# ndk (nucleoside-diphosphate kinase) in Vibrio parahaemolyticus [NZ_MQUE01000023.1_prot_WP_005460254.1_30]

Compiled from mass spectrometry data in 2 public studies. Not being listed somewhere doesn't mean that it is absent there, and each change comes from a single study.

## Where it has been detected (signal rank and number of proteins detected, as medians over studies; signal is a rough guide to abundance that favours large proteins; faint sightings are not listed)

- cultured cells: no. 400 of 2200 (1 study)
- biofilm: no. 610 of 1600 (1 study)

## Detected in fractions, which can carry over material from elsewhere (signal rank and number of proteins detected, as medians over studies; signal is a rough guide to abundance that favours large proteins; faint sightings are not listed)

- cultured cells, culture medium: no. 310 of 1200 (1 study)